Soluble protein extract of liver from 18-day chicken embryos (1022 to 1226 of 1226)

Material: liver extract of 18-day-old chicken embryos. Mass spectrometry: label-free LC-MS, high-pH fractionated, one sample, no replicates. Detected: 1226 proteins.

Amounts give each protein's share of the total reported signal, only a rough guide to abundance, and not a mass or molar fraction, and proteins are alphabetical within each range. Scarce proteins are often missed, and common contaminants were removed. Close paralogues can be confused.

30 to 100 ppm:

| Symbol | Protein name |
| --- | --- |
| MRPL46 | Uncharacterized protein |
| TOMM70 | Uncharacterized protein |

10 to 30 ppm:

| Gene name | Protein |
| --- | --- |
| A0A1D5PF37 | Mitochondrial ribosomal protein L55 |
| A0A1D5PM61 | Metastasis associated 1 family member 2 |
| A0A1D5PSB4 | Ubiquitin protein ligase E3 component n-recognin 4 |
| A0A1L1RXT6 | Uncharacterized protein |
| AADAT | Uncharacterized protein |
| ABCA1 | Uncharacterized protein |
| ACOT13 | Uncharacterized protein |
| ACTR3 | Actin-related protein 3 |
| ADHFE1 | Uncharacterized protein |
| AFG3L2 | Uncharacterized protein |
| ALDH8A1 | Aldehyde dehydrogenase 8 family member A1 |
| ANXA7 | Annexin |
| AP2M1 | AP-2 complex subunit mu |
| APPL2 | Uncharacterized protein |
| ARF1 | Uncharacterized protein |
| ATG16L1 | Uncharacterized protein |
| ATP6V1D | Uncharacterized protein |
| BID | BH3-interacting domain death agonist |
| CCAR1 | Uncharacterized protein |
| CFAP58 | Uncharacterized protein |
| CHCHD6 | MICOS complex subunit |
| CHMP6 | Charged multivesicular body protein 6 |
| CLNS1A | Uncharacterized protein |
| CLPX | Uncharacterized protein |
| CLTB | Clathrin light chain |
| CNPY3 | Uncharacterized protein |
| COMTD1 | Uncharacterized protein |
| COQ4 | Ubiquinone biosynthesis protein COQ4 homolog, mitochondrial |
| COQ6 | Ubiquinone biosynthesis monooxygenase COQ6, mitochondrial |
| COQ9 | Uncharacterized protein |
| CRK | Adapter molecule crk |
| CRKL | Uncharacterized protein |
| CYP4V2 | Uncharacterized protein |
| CZH9orf64 | Queuosine salvage protein |
| DBNL | Uncharacterized protein |
| DDX6 | Probable ATP-dependent RNA helicase DDX6 |
| DHX15 | Uncharacterized protein |
| DNAJC11 | Uncharacterized protein |
| DNAJC3 | DnaJ homolog subfamily C member 3 |
| DNM1L | Uncharacterized protein |
| DNM2L | Uncharacterized protein |
| DRG1 | Uncharacterized protein |
| DSTN | Destrin |
| DYNC2H1 | Uncharacterized protein |
| E1BR45 | Uncharacterized protein |
| E1C2C2 | Uncharacterized protein |
| EIF2S1 | Eukaryotic translation initiation factor 2 subunit 1 |
| EIF5 | Eukaryotic translation initiation factor 5 |
| EMC1 | ER membrane protein complex subunit 1 |
| ENDOG | Uncharacterized protein |
| EPB41 | Erythroid protein 4.1 |
| FAF2 | Uncharacterized protein |
| FLII | Uncharacterized protein |
| FMR1 | Uncharacterized protein |
| FUNDC2 | Uncharacterized protein |
| FXR1 | Uncharacterized protein |
| GGA1 | Uncharacterized protein |
| GID8 | Glucose-induced degradation protein 8 homolog |
| GNAI2/GNAI1 | Guanine nucleotide-binding protein G(i) subunit alpha-2 |
| GNG12 | Guanine nucleotide-binding protein subunit gamma |
| GNG7 | Guanine nucleotide-binding protein subunit gamma |
| GOLGA2 | Uncharacterized protein |
| GORASP2 | Golgi reassembly stacking protein 2 |
| HAAO | 3-hydroxyanthranilate 3,4-dioxygenase |
| HECTD1 | Uncharacterized protein |
| HIGD2A | Uncharacterized protein |
| HPGD | Uncharacterized protein |
| IAH1 | Uncharacterized protein |
| IARS | Uncharacterized protein |
| IPO5 | Uncharacterized protein |
| IWS1 | Uncharacterized protein |
| KRT18 | Uncharacterized protein |
| LAMA1 | Uncharacterized protein |
| LARP1 | Uncharacterized protein |
| LMNA | Lamin-A |
| LOC100857197 | Uncharacterized protein |
| LOC107050261 | Uncharacterized protein |
| LOC107051070 | Uncharacterized protein |
| LRCH1 | Uncharacterized protein |
| LRRK2 | Uncharacterized protein |
| MAP1S | Uncharacterized protein |
| MCAM | Uncharacterized protein |
| MCM2 | DNA helicase |
| MECR | Uncharacterized protein |
| METAP2 | Methionine aminopeptidase 2 |
| MPC1 | Mitochondrial pyruvate carrier |
| MRPL19 | Uncharacterized protein |
| MRPL2 | Uncharacterized protein |
| MRPL28 | Uncharacterized protein |
| MRPL39 | Uncharacterized protein |
| MRPL44 | Uncharacterized protein |
| MRPL47 | Uncharacterized protein |
| MRPS22 | Uncharacterized protein |
| MRPS26 | Uncharacterized protein |
| MT-CO2 | Cytochrome c oxidase subunit 2 |
| MTPN | Myotrophin |
| NAXD | ATP-dependent (S)-NAD(P)H-hydrate dehydratase |
| NCLN | BOS complex subunit NCLN |
| NDUFB3 | NADH:ubiquinone oxidoreductase subunit B3 |
| NDUFB4 | NADH dehydrogenase [ubiquinone] 1 beta subcomplex subunit 4 |
| NDUFS7 | Uncharacterized protein |
| NECAP1 | Uncharacterized protein |
| NIT2 | Uncharacterized protein |
| NOMO3 | Uncharacterized protein |
| OLA1 | Obg-like ATPase 1 |
| OSTF1 | Osteoclast-stimulating factor 1 |
| P09207 | Tubulin beta-6 chain |
| PCTPL | START domain-containing protein 10 |
| PCYOX1 | Uncharacterized protein |
| PFKP | ATP-dependent 6-phosphofructokinase |
| PGAM5 | Uncharacterized protein |
| PMVK | Phosphomevalonate kinase |
| PNPT1 | Uncharacterized protein |
| POLR2H | Uncharacterized protein |
| PPIE | Peptidyl-prolyl cis-trans isomerase |
| PRPSAP2 | Phosphoribosyl pyrophosphate synthase-associated protein 2 |
| PSMB4 | Proteasome subunit beta |
| PSMB7 | Uncharacterized protein |
| PSMD13 | 26S proteasome non-ATPase regulatory subunit 13 |
| PSMD7 | Uncharacterized protein |
| PSMD9 | Uncharacterized protein |
| PTPN23 | Uncharacterized protein |
| RAB18 | Ras-related protein Rab-18 |
| RAB8A | Ras-related protein Rab-8A |
| RALB | Uncharacterized protein |
| RP2 | Protein XRP2 |
| RPA1 | Replication protein A 70 kDa DNA-binding subunit |
| RRM1 | Ribonucleoside-diphosphate reductase |
| SAFB | Uncharacterized protein |
| SEPT6 | Uncharacterized protein |
| SEPT8 | Septin |
| SETD3 | Actin-histidine N-methyltransferase |
| SKIV2L | Uncharacterized protein |
| SLC4A1 | Band 3 anion transport protein |
| SMG6 | Uncharacterized protein |
| SNRPB2 | Uncharacterized protein |
| SNRPD2 | Small nuclear ribonucleoprotein Sm D2 |
| SNRPE | Small nuclear ribonucleoprotein E |
| SNX2 | Uncharacterized protein |
| SRP68 | Signal recognition particle subunit SRP68 |
| SRP72 | Signal recognition particle subunit SRP72 |
| SRSF3 | Serine and arginine rich splicing factor 3 |
| STOML2MZ | Uncharacterized protein |
| SUB1 | Activated RNA polymerase II transcriptional coactivator p15 |
| SUCLA2 | Succinate--CoA ligase |
| SUPT5H | Transcription elongation factor SPT5 |
| SUPT6H | Transcription elongation factor spt6 |
| TARDBP | TAR DNA-binding protein 43 |
| TIMM10 | Uncharacterized protein |
| TRNT1 | Uncharacterized protein |
| U2SURP | Uncharacterized protein |
| UAP1L1 | Uncharacterized protein |
| UGT1A1 | UDP-glucuronosyltransferase |
| UGT2A1 | UDP-glucuronosyltransferase |
| UPF1 | Uncharacterized protein |
| VTN | Uncharacterized protein |

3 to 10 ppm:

| Gene | Name |
| --- | --- |
| ACAD8 | Uncharacterized protein |
| ACOT4 | Uncharacterized protein |
| AK4 | Adenylate kinase 4, mitochondrial |
| ARMC1 | Armadillo repeat-containing protein 1 |
| CCDC25 | Uncharacterized protein |
| CDH1/K-CAM | Cadherin-1 |
| CHD4 | Uncharacterized protein |
| COPS3 | COP9 signalosome complex subunit 3 |
| CYP2D6 | Cytochrome P450 CYP2D49 |
| DAO | Uncharacterized protein |
| DCTN1 | Dynactin subunit 1 |
| DDB1 | DNA damage-binding protein 1 |
| DOHH | Deoxyhypusine hydroxylase |
| EXOSC7 | Uncharacterized protein |
| F1NYU4 | Glutathione peroxidase 4 |
| FAM120A | Uncharacterized protein |
| GFPT1 | Uncharacterized protein |
| MRPL15 | Large ribosomal subunit protein uL15m |
| MRPS33 | Mitochondrial ribosomal protein S33 |
| MRPS9 | Uncharacterized protein |
| MT-ND1 | NADH-ubiquinone oxidoreductase chain 1 |
| NAPRT | Uncharacterized protein |
| PEPD | Uncharacterized protein |
| PFDN4 | Uncharacterized protein |
| POLR2B | DNA-directed RNA polymerase subunit beta |
| PRPSAP1 | Uncharacterized protein |
| PSMB3 | Proteasome subunit beta |
| PUF60 | Uncharacterized protein |
| PYM1 | Uncharacterized protein |
| RMDN1 | Uncharacterized protein |
| RPL10 | Large ribosomal subunit protein uL16 |
| SDCBP | Uncharacterized protein |
| SEC24A | Uncharacterized protein |
| SRSF5A | Serine/arginine-rich splicing factor 5a |
| SULT1E1 | Sulfotransferase |
| SURF2 | Uncharacterized protein |
| TBL2 | Uncharacterized protein |
| TNPO1 | Uncharacterized protein |
| TPM1 | Tropomyosin alpha-1 chain |
| UQCRH | Cytochrome b-c1 complex subunit 6 |
| VTA1 | Uncharacterized protein |

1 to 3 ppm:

| Gene | Protein |
| --- | --- |
| FEN1 | Flap endonuclease 1 |
| GCN1 | Uncharacterized protein |
| NAT | Arylamine N-acetyltransferase, liver isozyme |
| SNW1 | Uncharacterized protein |
| TFRC | Transferrin receptor protein 1 |
| THRAP3 | Uncharacterized protein |